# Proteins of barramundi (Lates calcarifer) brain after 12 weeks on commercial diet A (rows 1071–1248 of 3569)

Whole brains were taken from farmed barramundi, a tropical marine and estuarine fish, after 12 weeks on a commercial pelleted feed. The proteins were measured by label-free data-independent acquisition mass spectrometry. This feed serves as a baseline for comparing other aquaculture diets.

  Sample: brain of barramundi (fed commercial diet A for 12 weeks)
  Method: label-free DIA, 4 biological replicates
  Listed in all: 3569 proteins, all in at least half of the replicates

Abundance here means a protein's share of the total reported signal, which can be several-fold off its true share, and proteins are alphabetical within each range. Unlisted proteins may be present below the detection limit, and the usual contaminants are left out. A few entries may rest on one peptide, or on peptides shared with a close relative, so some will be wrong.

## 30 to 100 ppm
{"id": "A0A4W6BR84", "name": "Ig-like domain-containing protein"}
{"id": "A0A4W6BW06", "name": "Cystatin C (amyloid angiopathy and cerebral hemorrhage)"}
{"id": "A0A4W6BZA4", "name": "Protein AMBP"}
{"id": "A0A4W6C6V8", "name": "Phosphatidylinositol-binding clathrin assembly protein"}
{"id": "A0A4W6C6X4", "name": "Tubulin beta chain"}
{"id": "A0A4W6C9Y9", "name": "Si:ch1073-303k11.2"}
{"id": "A0A4W6CND3", "name": "Septin"}
{"id": "A0A4W6D5L8", "name": "Protein 4.1 (Band 4.1) (Erythrocyte membrane protein band 4.1)"}
{"id": "A0A4W6DDW4", "name": "Methylmalonyl-CoA mutase, mitochondrial (EC 5.4.99.2) (Methylmalonyl-CoA isomerase)"}
{"id": "A0A4W6DIV1", "name": "Myosin, light chain 10, regulatory"}
{"id": "A0A4W6E299", "name": "Sperm associated antigen 9a"}
{"id": "A0A4W6E991", "name": "Ubiquitin conjugating enzyme E2 N"}
{"id": "A0A4W6E9H2", "name": "BTB/POZ domain-containing protein"}
{"id": "A0A4W6ED78", "name": "Si:dkey-191g9.5"}
{"id": "A0A4W6F1N2", "name": "Synapsin IIb"}
{"id": "A0A4W6F274", "name": "F-actin-capping protein subunit alpha"}
{"id": "A0A4W6F2I4", "name": "ATP synthase subunit e, mitochondrial"}
{"id": "A0A4W6F7I7", "name": "ADF-H domain-containing protein"}
{"id": "A0A4W6FA34", "name": "Myosin heavy chain, fast skeletal muscle-like"}
{"id": "A0A4W6FBV8", "name": "TAF15 RNA polymerase II, TATA box binding protein (TBP)-associated factor"}
{"id": "A0A4W6FHP8", "name": "Neurexin 1"}
{"id": "A0A4W6G6R6", "name": "Drebrin 1"}
{"id": "A0A4W6G6U4", "name": "Rabphilin 3A"}
{"id": "ABCF1", "name": "ATP-binding cassette, sub-family F (GCN20), member 1"}
{"id": "ACAD8", "name": "Acyl-CoA dehydrogenase family, member 8 (Isobutyryl-CoA dehydrogenase, mitochondrial)"}
{"id": "ACAD9", "name": "Acyl-CoA dehydrogenase family, member 9 (Complex I assembly factor ACAD9, mitochondrial isoform X1)"}
{"id": "acsl2", "name": "Long-chain-fatty-acid--CoA ligase (EC 6.2.1.3)"}
{"id": "ACSS2", "name": "Propionate--CoA ligase (EC 6.2.1.1) (EC 6.2.1.17)"}
{"id": "ADISSP", "name": "Adipose secreted signaling protein (UPF0687 protein C20orf27 homolog)"}
{"id": "AHNAK", "name": "AHNAK nucleoprotein"}
{"id": "AKR1B1", "name": "Aldo-keto reductase family 1, member B1 (aldose reductase), tandem duplicate 2"}
{"id": "ALDOB", "name": "Fructose-bisphosphate aldolase (EC 4.1.2.13)"}
{"id": "ANK1", "name": "Ankyrin 1"}
{"id": "anxa3b", "name": "Annexin"}
{"id": "ARHGAP4", "name": "Rho GTPase activating protein 4 (SLIT-ROBO Rho GTPase-activating protein 3 isoform X1)"}
{"id": "ARPC3", "name": "Actin-related protein 2/3 complex subunit 3"}
{"id": "ARPC5", "name": "Actin-related protein 2/3 complex subunit 5"}
{"id": "ATCAY", "name": "Caytaxin"}
{"id": "atp2a2a", "name": "Calcium-transporting ATPase (EC 7.2.2.10)"}
{"id": "ATP4A", "name": "Sodium/potassium-transporting ATPase subunit alpha"}
{"id": "BCKDHA", "name": "2-oxoisovalerate dehydrogenase subunit alpha (EC 1.2.4.4) (Branched-chain alpha-keto acid dehydrogenase E1 component alpha chain)"}
{"id": "BTBD17", "name": "BTB domain containing 17 (BTB/POZ domain-containing protein 17)"}
{"id": "CAMK2B", "name": "calcium/calmodulin-dependent protein kinase (EC 2.7.11.17)"}
{"id": "camk2d1", "name": "calcium/calmodulin-dependent protein kinase (EC 2.7.11.17)"}
{"id": "CASK", "name": "Calcium/calmodulin-dependent serine protein kinase b (Peripheral plasma membrane protein CASK isoform X3)"}
{"id": "CAVIN1", "name": "Caveolae-associated protein 1"}
{"id": "CCT5", "name": "T-complex protein 1 subunit epsilon (CCT-epsilon)"}
{"id": "CD81", "name": "Tetraspanin"}
{"id": "cfl1l", "name": "Non-muscle cofilin 1-like"}
{"id": "cirbpa", "name": "Cold inducible RNA binding protein a"}
{"id": "CLIP2", "name": "CAP-Gly domain containing linker protein 2"}
{"id": "COCH", "name": "Coagulation factor C homolog, cochlin (Limulus polyphemus)"}
{"id": "COPA", "name": "Coatomer subunit alpha"}
{"id": "COPB2", "name": "Coatomer subunit beta'"}
{"id": "COPS4", "name": "COP9 signalosome complex subunit 4"}
{"id": "CORO1A", "name": "Coronin"}
{"id": "COX7A2", "name": "Cytochrome c oxidase subunit 7A2, mitochondrial (Cytochrome c oxidase subunit VIIa-liver/heart)"}
{"id": "COX7A2L", "name": "Cytochrome c oxidase subunit 7A2-like, mitochondrial (Supercomplex assembly factor 1)"}
{"id": "CP", "name": "ferroxidase (EC 1.16.3.1)"}
{"id": "cplx2a", "name": "Complexin 2, like"}
{"id": "CPNE2", "name": "Copine II"}
{"id": "CPT2", "name": "Carnitine O-palmitoyltransferase 2, mitochondrial (Carnitine palmitoyltransferase 2)"}
{"id": "CRAT", "name": "Carnitine O-acetyltransferase"}
{"id": "CRK", "name": "Adapter molecule crk"}
{"id": "CTNNA2", "name": "Catenin alpha-2 (Alpha N-catenin)"}
{"id": "DAO", "name": "D-amino-acid oxidase (EC 1.4.3.3)"}
{"id": "DCXR", "name": "L-xylulose reductase"}
{"id": "DDX19A", "name": "RNA helicase (EC 3.6.4.13)"}
{"id": "DDX52", "name": "Large ribosomal subunit protein uL23 (60S ribosomal protein L23a)"}
{"id": "DNM2", "name": "Interferon-induced GTP-binding protein Mx (EC 3.6.5.5) (Interferon-inducible Mx protein)"}
{"id": "DNPEP", "name": "Aspartyl aminopeptidase (EC 3.4.11.21)"}
{"id": "ECI2", "name": "Enoyl-CoA delta isomerase 2"}
{"id": "EHD3", "name": "EH domain-containing protein 3 (EH-domain containing 3)"}
{"id": "EIF3K", "name": "Eukaryotic translation initiation factor 3 subunit K (eIF3k) (Eukaryotic translation initiation factor 3 subunit 12) (eIF-3 p25)"}
{"id": "EIF4H", "name": "Eukaryotic translation initiation factor 4H"}
{"id": "EIF5", "name": "Eukaryotic translation initiation factor 5"}
{"id": "FLII", "name": "FLII actin remodeling protein"}
{"id": "FSD1", "name": "Fibronectin type III and SPRY domain-containing protein 1"}
{"id": "FUBP1", "name": "Far upstream element (FUSE) binding protein 1"}
{"id": "GDAP1L1", "name": "Ganglioside-induced differentiation-associated protein 1-like 1"}
{"id": "GNPDA1", "name": "Glucosamine-6-phosphate isomerase (EC 3.5.99.6) (Glucosamine-6-phosphate isomerase)"}
{"id": "GOLGA1", "name": "Large ribosomal subunit protein uL29 (60S ribosomal protein L35)"}
{"id": "GPC1", "name": "Glypican-1"}
{"id": "GPHN", "name": "Gephyrin b"}
{"id": "HARS2", "name": "histidine--tRNA ligase (EC 6.1.1.21)"}
{"id": "HNRNPD", "name": "Heterogeneous nuclear ribonucleoprotein D"}
{"id": "HNRNPU", "name": "Heterogeneous nuclear ribonucleoprotein Ub"}
{"id": "HUWE1", "name": "HECT-type E3 ubiquitin transferase (EC 2.3.2.26)"}
{"id": "INPP1", "name": "Inositol polyphosphate-1-phosphatase"}
{"id": "KCNJ10", "name": "ATP-sensitive inward rectifier potassium channel 10 (Potassium inwardly rectifying channel subfamily J member 10)"}
{"id": "KIF2A", "name": "Kinesin-like protein"}
{"id": "kng1", "name": "Cystatin kininogen-type domain-containing protein"}
{"id": "LMNB2", "name": "Lamin B2"}
{"id": "LOC108873096", "name": "Glycerol-3-phosphate dehydrogenase"}
{"id": "LOC108874011", "name": "ELAV-like protein"}
{"id": "LOC108879054", "name": "Ras-related protein Rab-11B"}
{"id": "LOC108881412", "name": "Guanine nucleotide-binding protein subunit alpha"}
{"id": "LOC108882824", "name": "G protein-regulated inducer of neurite outgrowth 1"}
{"id": "LOC108888881", "name": "Protein S100 (S100 calcium-binding protein)"}
{"id": "LOC108890849", "name": "Casein kinase 2, alpha 1 polypeptide"}
{"id": "LOC108892856", "name": "ribose-phosphate diphosphokinase (EC 2.7.6.1)"}
{"id": "LOC108898480", "name": "Tryptase-2"}
{"id": "LOC108900334", "name": "Aldehyde dehydrogenase"}
{"id": "LOC108903140", "name": "Prolyl endopeptidase (EC 3.4.21.-)"}
{"id": "LOC127140852", "name": "Cephalotoxin-like protein"}
{"id": "map2k4a", "name": "mitogen-activated protein kinase kinase (EC 2.7.12.2)"}
{"id": "MAPRE1", "name": "Microtubule-associated protein RP/EB family member 1b (Microtubule-associated protein, RP/EB family, member 1b)"}
{"id": "MCCC1", "name": "Methylcrotonyl-CoA carboxylase subunit"}
{"id": "MCTS2", "name": "Malignant T-cell-amplified sequence"}
{"id": "MFN2", "name": "Mitofusin 2"}
{"id": "MOGS", "name": "Mannosyl-oligosaccharide glucosidase (EC 3.2.1.106)"}
{"id": "MPP2", "name": "MAGUK p55 scaffold protein 2b (MAGUK p55 subfamily member 2b isoform X1)"}
{"id": "MTAP", "name": "S-methyl-5'-thioadenosine phosphorylase (EC 2.4.2.28) (5'-methylthioadenosine phosphorylase) (MTA phosphorylase) (MTAP) (MTAPase)"}
{"id": "MYBPH", "name": "Myosin binding protein Hb"}
{"id": "MYO5A", "name": "Myosin VA (Unconventional myosin-Va isoform X4)"}
{"id": "naca", "name": "Nascent polypeptide associated complex subunit alpha"}
{"id": "NCAM2", "name": "Neural cell adhesion molecule 2"}
{"id": "NDUFA7", "name": "NADH dehydrogenase [ubiquinone] 1 alpha subcomplex subunit 7 (Complex I-B14.5a) (NADH-ubiquinone oxidoreductase subunit B14.5a)"}
{"id": "NDUFB3", "name": "NADH dehydrogenase [ubiquinone] 1 beta subcomplex subunit 3 (Complex I-B12) (NADH-ubiquinone oxidoreductase B12 subunit)"}
{"id": "NHERF1", "name": "Na(+)/H(+) exchange regulatory cofactor NHE-RF"}
{"id": "nlgn2b", "name": "Neuroligin-2b"}
{"id": "nova2", "name": "NOVA alternative splicing regulator 2 (RNA-binding protein Nova-2 isoform X1)"}
{"id": "NUDT14", "name": "Nudix (nucleoside diphosphate linked moiety X)-type motif 14 (Uridine diphosphate glucose pyrophosphatase NUDT14)"}
{"id": "OGT", "name": "UDP-N-acetylglucosamine--peptide N-acetylglucosaminyltransferase 110 kDa subunit"}
{"id": "PACSIN2", "name": "Protein kinase C and casein kinase substrate in neurons 2"}
{"id": "pbxip1b", "name": "Pre-B-cell leukemia homeobox interacting protein 1b"}
{"id": "PCMT1", "name": "Protein-L-isoaspartate O-methyltransferase (EC 2.1.1.77)"}
{"id": "PDK3", "name": "Protein-serine/threonine kinase (EC 2.7.11.-)"}
{"id": "PEPD", "name": "Xaa-Pro dipeptidase (EC 3.4.13.9) (Imidodipeptidase) (Peptidase D) (Proline dipeptidase)"}
{"id": "PHPT1", "name": "14 kDa phosphohistidine phosphatase (EC 3.9.1.3) (Phosphohistidine phosphatase 1) (Protein histidine phosphatase)"}
{"id": "pitpnb", "name": "Phosphatidylinositol transfer protein beta isoform"}
{"id": "PLCB4", "name": "1-phosphatidylinositol 4,5-bisphosphate phosphodiesterase (EC 3.1.4.11)"}
{"id": "PLCXD3", "name": "PI-PLC X domain-containing protein 3 (Phosphatidylinositol-specific phospholipase C, X domain containing 3)"}
{"id": "PLG", "name": "Plasminogen (EC 3.4.21.7)"}
{"id": "PNPO", "name": "pyridoxal 5'-phosphate synthase (EC 1.4.3.5)"}
{"id": "PREP", "name": "Prolyl endopeptidase (EC 3.4.21.-)"}
{"id": "PRKAR1A", "name": "cAMP-dependent protein kinase type I-alpha regulatory subunit"}
{"id": "prps1b", "name": "Ribose-phosphate pyrophosphokinase 1 (EC 2.7.6.1) (Phosphoribosyl pyrophosphate synthase I)"}
{"id": "PSMA1", "name": "Proteasome subunit alpha type"}
{"id": "PSMB3", "name": "Proteasome subunit beta"}
{"id": "PSMC5", "name": "26S proteasome regulatory subunit 8 (Proteasome 26S subunit, ATPase 5)"}
{"id": "PSMD1", "name": "26S proteasome non-ATPase regulatory subunit 1"}
{"id": "pttg1ipb", "name": "PTTG1 interacting protein b"}
{"id": "PURB", "name": "Purine rich element binding protein B"}
{"id": "rab1ba", "name": "ZRAB1B, member RAS oncogene family a"}
{"id": "rab6a", "name": "RAB6A, member RAS oncogene family"}
{"id": "RPL10A", "name": "Ribosomal protein"}
{"id": "RPL13", "name": "60S ribosomal protein L13"}
{"id": "RPL17", "name": "Large ribosomal subunit protein uL22 (60S ribosomal protein L17)"}
{"id": "RPL27", "name": "60S ribosomal protein L27"}
{"id": "RPL9", "name": "Large ribosomal subunit protein uL6 (60S ribosomal protein L9)"}
{"id": "RPN2", "name": "Dolichyl-diphosphooligosaccharide--protein glycosyltransferase subunit 2 (Ribophorin-2)"}
{"id": "RPS10", "name": "Ribosomal protein S10"}
{"id": "RPS16", "name": "Small ribosomal subunit protein uS9 (40S ribosomal protein S16)"}
{"id": "RPS20", "name": "Small ribosomal subunit protein uS10 (40S ribosomal protein S20)"}
{"id": "RPS5", "name": "Small ribosomal subunit protein uS7 (40S ribosomal protein S5)"}
{"id": "scarb2c", "name": "Scavenger receptor class B, member 2c"}
{"id": "SCGN", "name": "Secretagogin"}
{"id": "scinlb", "name": "Scinderin like b"}
{"id": "SFXN5", "name": "Sidoreflexin"}
{"id": "SLC1A3", "name": "Amino acid transporter"}
{"id": "SLC44A1", "name": "Choline transporter-like protein"}
{"id": "slmapb", "name": "Sarcolemma associated protein b"}
{"id": "SMS", "name": "Spermine synthase"}
{"id": "SNRPA1", "name": "Small nuclear ribonucleoprotein polypeptide A' (U2 small nuclear ribonucleoprotein A')"}
{"id": "SUCLG2", "name": "Succinate--CoA ligase"}
{"id": "SYNCRIP", "name": "Synaptotagmin binding, cytoplasmic RNA interacting protein"}
{"id": "SYNGAP1", "name": "Synaptic Ras GTPase activating protein 1"}
{"id": "SYT12", "name": "Synaptotagmin XII (Synaptotagmin-12)"}
{"id": "TBCD", "name": "Tubulin-specific chaperone D"}
{"id": "TKFC", "name": "Triokinase/FMN cyclase (EC 2.7.1.28) (EC 2.7.1.29) (EC 4.6.1.15) (Bifunctional ATP-dependent dihydroxyacetone kinase/FAD-AMP lyase (cyclizing))"}
{"id": "TLN1", "name": "Talin 1"}
{"id": "TMEM30A", "name": "Cell cycle control protein"}
{"id": "USP7", "name": "Ubiquitin carboxyl-terminal hydrolase 7 (EC 3.4.19.12) (Ubiquitin thioesterase 7) (Ubiquitin-specific-processing protease 7)"}
{"id": "USP9Y", "name": "ubiquitinyl hydrolase 1 (EC 3.4.19.12)"}
{"id": "VPS26B", "name": "VPS26, retromer complex component B (Vacuolar protein sorting-associated protein 26B-like)"}
{"id": "WDFY1", "name": "WD repeat and FYVE domain containing 1"}
{"id": "WDR37", "name": "WD repeat-containing protein 37"}